# Triticum aestivum Glucose-1-phosphate adenylyltransferase small subunit, chloroplastic/amyloplastic (AGP-S)

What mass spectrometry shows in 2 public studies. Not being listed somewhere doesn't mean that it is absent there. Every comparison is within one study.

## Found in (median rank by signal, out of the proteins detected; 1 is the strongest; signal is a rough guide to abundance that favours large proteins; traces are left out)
wheat flour — no. 170 of 1900 (1 study)
sourdough bread (microbial community with Triticum aestivum) — no. 240 of 1800 (1 study)
sourdough (microbial community with Triticum aestivum) — no. 520 of 2500 (1 study)
yeast bread (Triticum aestivum with Saccharomyces cerevisiae) — no. 410 of 1400 (1 study)
root — no. 3400 of 6100 (1 study)